# 4,4'-diaponeurosporenoate glycosyltransferase (crtQ) in Staphylococcus aureus [Q2FDU4]

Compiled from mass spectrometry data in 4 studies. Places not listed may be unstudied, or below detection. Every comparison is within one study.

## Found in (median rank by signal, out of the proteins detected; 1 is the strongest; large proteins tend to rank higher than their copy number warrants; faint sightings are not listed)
- cultured cells [no. 960 of 1600 (2 studies, 660 to 1300)]

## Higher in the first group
- 6 h vs 3 h of growth — cells of Staphylococcus aureus USA300 LAC grown in TSB — 3.5x (n=4)
- 16 h vs 3 h of growth — cells of Staphylococcus aureus USA300 LAC grown in TSB — 7.7x (n=4)

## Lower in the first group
- 500 µM 2,2-dipyridyl (6 h) vs untreated — Staphylococcus aureus USA300 LAC wild-type cells grown in TSB — quantified only in untreated (n=3)
- 6 µM L15 (5 h) vs DMSO — Staphylococcus aureus USA300 Lac (JE2) cells — 3.1x (n=4)